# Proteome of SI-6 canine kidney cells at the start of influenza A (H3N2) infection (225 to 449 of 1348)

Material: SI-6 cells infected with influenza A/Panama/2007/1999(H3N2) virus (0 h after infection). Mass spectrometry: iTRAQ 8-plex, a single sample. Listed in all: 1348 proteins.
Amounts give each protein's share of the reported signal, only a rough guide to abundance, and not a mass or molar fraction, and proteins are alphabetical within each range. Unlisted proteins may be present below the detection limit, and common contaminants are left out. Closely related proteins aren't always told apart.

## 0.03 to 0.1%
{"symbol": "A0A5F4C4I9", "protein name": "Uncharacterized protein"}
{"symbol": "A0A5F4C6Y2", "protein name": "60S ribosomal protein L36"}
{"symbol": "A0A5F4CY61", "protein name": "2-phospho-D-glycerate hydro-lyase"}
{"symbol": "A0A5F4D2I9", "protein name": "Uncharacterized protein"}
{"symbol": "A0A5F4DBM4", "protein name": "NTF2 domain-containing protein"}
{"symbol": "ACADVL", "protein name": "Acyl-CoA dehydrogenase very long chain"}
{"symbol": "ACO1", "protein name": "Citrate hydro-lyase"}
{"symbol": "ACO2", "protein name": "Aconitate hydratase, mitochondrial"}
{"symbol": "ACTC1", "protein name": "Actin alpha cardiac muscle 1"}
{"symbol": "ACTN1", "protein name": "Actinin alpha 1"}
{"symbol": "Actr2", "protein name": "Actin related protein 2"}
{"symbol": "ACTR3", "protein name": "Actin-like protein 3"}
{"symbol": "AK1", "protein name": "Adenylate kinase isoenzyme 1"}
{"symbol": "ANXA11", "protein name": "Annexin"}
{"symbol": "AP1B1", "protein name": "AP complex subunit beta"}
{"symbol": "Ap2m1", "protein name": "AP-2 complex subunit mu"}
{"symbol": "ARF3", "protein name": "Uncharacterized protein"}
{"symbol": "ARHGDIA", "protein name": "Rho GDP dissociation inhibitor alpha"}
{"symbol": "ARL6IP5", "protein name": "PRA1 family protein"}
{"symbol": "ATIC", "protein name": "5-aminoimidazole-4-carboxamide ribonucleotide formyltransferase"}
{"symbol": "ATP5O", "protein name": "ATP synthase peripheral stalk subunit OSCP"}
{"symbol": "ATP5PB", "protein name": "ATP synthase subunit b"}
{"symbol": "BCAT1", "protein name": "Branched-chain-amino-acid aminotransferase"}
{"symbol": "BLVRB", "protein name": "Biliverdin reductase B"}
{"symbol": "BZW2", "protein name": "Basic leucine zipper and W2 domains 2"}
{"symbol": "CANX", "protein name": "Calnexin"}
{"symbol": "CAPN2", "protein name": "Calcium-activated neutral proteinase 2"}
{"symbol": "CAPZB", "protein name": "F-actin-capping protein subunit beta"}
{"symbol": "CAT", "protein name": "Catalase"}
{"symbol": "CAVIN1", "protein name": "Caveolae associated protein 1"}
{"symbol": "CHCHD3", "protein name": "Coiled-coil-helix-coiled-coil-helix domain containing 3"}
{"symbol": "CLIC1", "protein name": "Chloride intracellular channel protein"}
{"symbol": "CNDP2", "protein name": "Carnosine dipeptidase 2"}
{"symbol": "COPA", "protein name": "Coatomer subunit alpha"}
{"symbol": "COPB2", "protein name": "Coatomer subunit beta'"}
{"symbol": "COX4I1", "protein name": "Cytochrome c oxidase subunit 4"}
{"symbol": "CPNE3", "protein name": "Copine 3"}
{"symbol": "CRYAB", "protein name": "Alpha(B)-crystallin"}
{"symbol": "CSDE1", "protein name": "Cold shock domain containing E1"}
{"symbol": "CSE1L", "protein name": "Chromosome segregation 1-like protein"}
{"symbol": "CTSZ", "protein name": "Cathepsin X"}
{"symbol": "CTTN", "protein name": "Cortactin"}
{"symbol": "CYB5R3", "protein name": "NADH-cytochrome b5 reductase"}
{"symbol": "CYP4A37", "protein name": "Cytochrome P450 4A37"}
{"symbol": "DBI", "protein name": "Acyl-CoA-binding protein"}
{"symbol": "DBNL", "protein name": "Drebrin like"}
{"symbol": "DCTN2", "protein name": "Dynactin subunit 2"}
{"symbol": "DCXR", "protein name": "Dicarbonyl and L-xylulose reductase"}
{"symbol": "DDB1", "protein name": "DNA damage-binding protein 1"}
{"symbol": "DDT", "protein name": "Uncharacterized protein"}
{"symbol": "DGKA", "protein name": "Diacylglycerol kinase"}
{"symbol": "DHX9", "protein name": "DEAH box protein 9"}
{"symbol": "DPYSL3", "protein name": "Dihydropyrimidinase like 3"}
{"symbol": "DYL2", "protein name": "Dynein light chain"}
{"symbol": "ECHS1", "protein name": "Enoyl-CoA hydratase, short chain 1"}
{"symbol": "EEF1D", "protein name": "Eukaryotic translation elongation factor 1 delta"}
{"symbol": "EFTUD2", "protein name": "116 kDa U5 small nuclear ribonucleoprotein component"}
{"symbol": "EHD1", "protein name": "EH domain containing 1"}
{"symbol": "Eif2s1", "protein name": "Eukaryotic translation initiation factor 2 subunit 1"}
{"symbol": "Eif2s3", "protein name": "Protein-synthesizing GTPase"}
{"symbol": "EIF3B", "protein name": "Eukaryotic translation initiation factor 3 subunit B"}
{"symbol": "EIF3F", "protein name": "Eukaryotic translation initiation factor 3 subunit F"}
{"symbol": "EIF3I", "protein name": "Eukaryotic translation initiation factor 3 subunit I"}
{"symbol": "EIF3L", "protein name": "Eukaryotic translation initiation factor 3 subunit L"}
{"symbol": "EIF4G2", "protein name": "Eukaryotic translation initiation factor 4 gamma 2"}
{"symbol": "EIF5", "protein name": "Eukaryotic translation initiation factor 5"}
{"symbol": "Eif5a", "protein name": "Eukaryotic translation initiation factor 5A"}
{"symbol": "Elavl1", "protein name": "ELAV-like protein"}
{"symbol": "ELOB", "protein name": "Elongin B"}
{"symbol": "eloc", "protein name": "Elongin-C"}
{"symbol": "EPPK1", "protein name": "Uncharacterized protein"}
{"symbol": "ETFA", "protein name": "Electron transfer flavoprotein subunit alpha"}
{"symbol": "ETFB", "protein name": "Electron transfer flavoprotein subunit beta"}
{"symbol": "ETFDH", "protein name": "Electron transfer flavoprotein-ubiquinone oxidoreductase"}
{"symbol": "FAM71F1", "protein name": "Calumenin"}
{"symbol": "FDPS", "protein name": "Farnesyl diphosphate synthase"}
{"symbol": "FKBP10", "protein name": "Peptidylprolyl isomerase"}
{"symbol": "FKBP4", "protein name": "Peptidylprolyl isomerase"}
{"symbol": "FKBP9", "protein name": "Peptidylprolyl isomerase"}
{"symbol": "FUBP1", "protein name": "Uncharacterized protein"}
{"symbol": "FUS", "protein name": "FUS RNA binding protein"}
{"symbol": "G3BP1", "protein name": "G3BP stress granule assembly factor 1"}
{"symbol": "GARS1", "protein name": "Diadenosine tetraphosphate synthetase"}
{"symbol": "GART", "protein name": "Trifunctional purine biosynthetic protein adenosine-3"}
{"symbol": "GDI2", "protein name": "Rab GDP dissociation inhibitor"}
{"symbol": "GLOD4", "protein name": "Glyoxalase domain-containing protein 4"}
{"symbol": "GLRX3", "protein name": "Glutaredoxin 3"}
{"symbol": "GOT2", "protein name": "Aspartate aminotransferase"}
{"symbol": "GPI", "protein name": "Glucose-6-phosphate isomerase"}
{"symbol": "H2AC7", "protein name": "Histone H2A"}
{"symbol": "H2BC12", "protein name": "Histone H2B"}
{"symbol": "HARS1", "protein name": "Histidine--tRNA ligase, cytoplasmic"}
{"symbol": "HINT1", "protein name": "HIT domain-containing protein"}
{"symbol": "HK1", "protein name": "Hexokinase"}
{"symbol": "HNRNPUL2", "protein name": "Uncharacterized protein"}
{"symbol": "HPRT1", "protein name": "Hypoxanthine phosphoribosyltransferase"}
{"symbol": "HSPA1", "protein name": "Heat shock 70 kDa protein 1"}
{"symbol": "HSPB1", "protein name": "Heat shock protein beta-1"}
{"symbol": "HSPH1", "protein name": "Heat shock protein family H (Hsp110) member 1"}
{"symbol": "HYOU1", "protein name": "Hypoxia up-regulated 1"}
{"symbol": "ISG15", "protein name": "ISG15 ubiquitin like modifier"}
{"symbol": "ITGA2", "protein name": "Integrin subunit alpha 2"}
{"symbol": "ITGB1", "protein name": "Integrin beta"}
{"symbol": "J9NTH4", "protein name": "Uncharacterized protein"}
{"symbol": "J9P7R2", "protein name": "Aldo_ket_red domain-containing protein"}
{"symbol": "JUP", "protein name": "Junction plakoglobin"}
{"symbol": "KRT42", "protein name": "IF rod domain-containing protein"}
{"symbol": "KTN1", "protein name": "Kinectin 1"}
{"symbol": "LAD1", "protein name": "Ladinin 1"}
{"symbol": "LAP3", "protein name": "Cysteinylglycine-S-conjugate dipeptidase"}
{"symbol": "LASP1", "protein name": "LIM and SH3 domain protein 1"}
{"symbol": "LIMA1", "protein name": "LIM domain and actin binding 1"}
{"symbol": "LMAN2", "protein name": "Vesicular integral-membrane protein VIP36"}
{"symbol": "LOC100360057", "protein name": "Ribosomal protein L22"}
{"symbol": "LOC100394253", "protein name": "60S ribosomal protein L27a"}
{"symbol": "LOC100395673", "protein name": "40S ribosomal protein S6"}
{"symbol": "LOC100855558", "protein name": "GLOBIN domain-containing protein"}
{"symbol": "LOC101324847", "protein name": "40S ribosomal protein S12"}
{"symbol": "LOC101341155", "protein name": "Pre-mRNA processing factor 8"}
{"symbol": "LOC101347202", "protein name": "40S ribosomal protein S25"}
{"symbol": "LOC101348598", "protein name": "Stathmin"}
{"symbol": "LOC101348686", "protein name": "RAB11B, member RAS onco family"}
{"symbol": "LOC101354396", "protein name": "AAA domain-containing protein"}
{"symbol": "LOC101355194", "protein name": "RAB5B, member RAS onco family"}
{"symbol": "LOC101355904", "protein name": "Ribosomal protein S5"}
{"symbol": "LOC101357058", "protein name": "Small nuclear ribonucleoprotein Sm D2"}
{"symbol": "LOC101360911", "protein name": "26S proteasome AAA-ATPase subunit RPT1"}
{"symbol": "LOC101373045", "protein name": "UBC core domain-containing protein"}
{"symbol": "LOC104001113", "protein name": "Ribosomal protein S10"}
{"symbol": "LOC105308400", "protein name": "Exportin 1"}
{"symbol": "LOC109571967", "protein name": "RuvB-like helicase"}
{"symbol": "LOC110574054", "protein name": "40S ribosomal protein S8"}
{"symbol": "LOC111142759", "protein name": "Mitogen-activated protein kinase"}
{"symbol": "LOC111148465", "protein name": "Proteasome 26S subunit, ATPase 1"}
{"symbol": "LOC111151359", "protein name": "Proteasome 26S subunit, non-ATPase 11"}
{"symbol": "LOC111151426", "protein name": "Serine/arginine-rich splicing factor 1"}
{"symbol": "LOC111159085", "protein name": "RuvB-like helicase"}
{"symbol": "LOC111160772", "protein name": "Protein phosphatase 2 scaffold subunit Aalpha"}
{"symbol": "LOC111160987", "protein name": "Non-POU domain containing octamer binding"}
{"symbol": "LOC112641749", "protein name": "Glutathione transferase"}
{"symbol": "LOC112648089", "protein name": "60S ribosomal protein L23"}
{"symbol": "LOC112650076", "protein name": "U1 small nuclear ribonucleoprotein A"}
{"symbol": "LOC112661176", "protein name": "UBC core domain-containing protein"}
{"symbol": "LOC476006", "protein name": "Glutathione transferase"}
{"symbol": "LOC477944", "protein name": "Cytochrome b-c1 complex subunit 7"}
{"symbol": "LOC478701", "protein name": "Tubulin beta chain"}
{"symbol": "LOC612266", "protein name": "F-actin-capping protein subunit alpha"}
{"symbol": "LONP1", "protein name": "Lon protease homolog, mitochondrial"}
{"symbol": "LRRC59", "protein name": "Leucine rich repeat containing 59"}
{"symbol": "MAP4", "protein name": "Microtubule-associated protein"}
{"symbol": "MAT2A", "protein name": "S-adenosylmethionine synthase"}
{"symbol": "MSN", "protein name": "Moesin"}
{"symbol": "MVP", "protein name": "Major vault protein"}
{"symbol": "MYBBP1A", "protein name": "MYB binding protein 1a"}
{"symbol": "NDRG1", "protein name": "N-myc downstream-regulated gene 1 protein"}
{"symbol": "NIBAN2", "protein name": "Niban apoptosis regulator 2"}
{"symbol": "NMRAL1", "protein name": "NmrA like redox sensor 1"}
{"symbol": "NOP56", "protein name": "NOP56 ribonucleoprotein"}
{"symbol": "NPC2", "protein name": "NPC intracellular cholesterol transporter 2"}
{"symbol": "NPEPPS", "protein name": "Aminopeptidase"}
{"symbol": "OLA1", "protein name": "Obg-like ATPase 1"}
{"symbol": "OSBPL3", "protein name": "Oxysterol-binding protein"}
{"symbol": "PA2G4", "protein name": "Proliferation-associated 2G4"}
{"symbol": "PABPC1L", "protein name": "Tyrosine 3-monooxygenase/tryptophan 5-monooxygenase activation protein beta"}
{"symbol": "PAICS", "protein name": "AIR carboxylase"}
{"symbol": "PBDC1", "protein name": "Polysacc_synt_4 domain-containing protein"}
{"symbol": "PDIA6", "protein name": "Protein disulfide-isomerase A6"}
{"symbol": "PDLIM1", "protein name": "PDZ and LIM domain 1"}
{"symbol": "PFKP", "protein name": "ATP-dependent 6-phosphofructokinase"}
{"symbol": "PGM1", "protein name": "Phosphoglucomutase 1"}
{"symbol": "PPID", "protein name": "Peptidylprolyl isomerase D"}
{"symbol": "PRDX3", "protein name": "Peroxiredoxin 3"}
{"symbol": "PRICKLE2", "protein name": "26S proteasome non-ATPase regulatory subunit 6"}
{"symbol": "PRKCSH", "protein name": "Glucosidase 2 subunit beta"}
{"symbol": "PSMA3", "protein name": "Proteasome subunit alpha type"}
{"symbol": "PSMB1", "protein name": "Proteasome subunit beta"}
{"symbol": "PSMC3", "protein name": "AAA domain-containing protein"}
{"symbol": "PSMD1", "protein name": "26S proteasome non-ATPase regulatory subunit 1"}
{"symbol": "PSMD13", "protein name": "26S proteasome non-ATPase regulatory subunit 13"}
{"symbol": "PSMD2", "protein name": "26S proteasome non-ATPase regulatory subunit 2"}
{"symbol": "PTBP1", "protein name": "Polypyrimidine tract-binding protein 1"}
{"symbol": "Q6QT48", "protein name": "Proteasome alpha subunit type 7"}
{"symbol": "RAB1A", "protein name": "Ras-related protein Rab-1A"}
{"symbol": "RAB7A", "protein name": "Ras-related protein Rab-7a"}
{"symbol": "RAC1", "protein name": "Ras-related C3 botulinum toxin substrate 1"}
{"symbol": "RAD23B", "protein name": "UV excision repair protein RAD23"}
{"symbol": "RAN", "protein name": "GTP-binding nuclear protein Ran"}
{"symbol": "RARS1", "protein name": "Arginine--tRNA ligase, cytoplasmic"}
{"symbol": "RDX", "protein name": "Radixin"}
{"symbol": "RNPEP", "protein name": "Arginyl aminopeptidase"}
{"symbol": "RPL11", "protein name": "60S ribosomal protein L11"}
{"symbol": "RPL12", "protein name": "Large ribosomal subunit protein uL11"}
{"symbol": "RPL14", "protein name": "60S ribosomal protein L14"}
{"symbol": "RPL17", "protein name": "60S ribosomal protein L17"}
{"symbol": "Rpl18a", "protein name": "60S ribosomal protein L18a"}
{"symbol": "RPL19", "protein name": "Large ribosomal subunit protein eL19"}
{"symbol": "RPL24", "protein name": "Ribosomal protein L24"}
{"symbol": "RPS17", "protein name": "40S ribosomal protein S17"}
{"symbol": "RTCB", "protein name": "RNA-splicing ligase RtcB homolog"}
{"symbol": "RTRAF", "protein name": "RNA transcription, translation and transport factor protein"}
{"symbol": "S100P", "protein name": "S100 calcium binding protein P"}
{"symbol": "SARS1", "protein name": "Seryl-tRNA synthetase"}
{"symbol": "SERBP1", "protein name": "SERPINE1 mRNA binding protein 1"}
{"symbol": "SHMT2", "protein name": "Serine hydroxymethyltransferase"}
{"symbol": "SLC9A3R1", "protein name": "Na(+)/H(+) exchange regulatory cofactor NHE-RF"}
{"symbol": "SNCG", "protein name": "Gamma-synuclein"}
{"symbol": "SNRNP200", "protein name": "Small nuclear ribonucleoprotein U5 subunit 200"}
{"symbol": "SNX2", "protein name": "Sorting nexin-2"}
{"symbol": "SQOR", "protein name": "Sulfide quinone oxidoreductase"}
{"symbol": "SRSF2", "protein name": "Serine/arginine-rich splicing factor 2"}
{"symbol": "STRAP", "protein name": "Serine/threonine kinase receptor associated protein"}
{"symbol": "SUCLA2", "protein name": "Succinate--CoA ligase"}
{"symbol": "SUCLG2", "protein name": "Succinate--CoA ligase"}
{"symbol": "SULT1A1", "protein name": "Sulfotransferase 1A1"}
{"symbol": "TBCA", "protein name": "Tubulin-specific chaperone A"}
{"symbol": "TFPT", "protein name": "40S ribosomal protein S9"}
{"symbol": "TMPO", "protein name": "Thymopoietin"}
{"symbol": "TPT1", "protein name": "Tumor protein, translationally-controlled 1"}
{"symbol": "TRIM54", "protein name": "Aspartate carbamoyltransferase"}
{"symbol": "TTLL12", "protein name": "Tubulin tyrosine ligase like 12"}
{"symbol": "TWF1", "protein name": "Twinfilin actin binding protein 1"}
{"symbol": "TXNDC5", "protein name": "Thioredoxin domain containing 5"}
{"symbol": "UBA2", "protein name": "SUMO-activating enzyme subunit 2"}
{"symbol": "UQCRC2", "protein name": "Ubiquinol-cytochrome c reductase core protein 2"}
{"symbol": "USP11", "protein name": "Ubiquitinyl hydrolase 1"}